# Tb927.10.3560 arginine N-methyltransferase, putative in Trypanosoma brucei

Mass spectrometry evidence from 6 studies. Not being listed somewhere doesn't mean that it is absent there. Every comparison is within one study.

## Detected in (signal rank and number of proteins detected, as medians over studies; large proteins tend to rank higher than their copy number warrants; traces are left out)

- bloodstream form | rank 790 of 3900 (1 study)
- cultured cells | rank 790 of 3700 (4 studies, 590 to 1100)

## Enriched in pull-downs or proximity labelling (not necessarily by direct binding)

- TbTOM1-mNeonGreen pull-down vs mNeonGreen alone — anti-mNeonGreen pull-downs from cryomilled Trypanosoma brucei cells — 12x (n=2)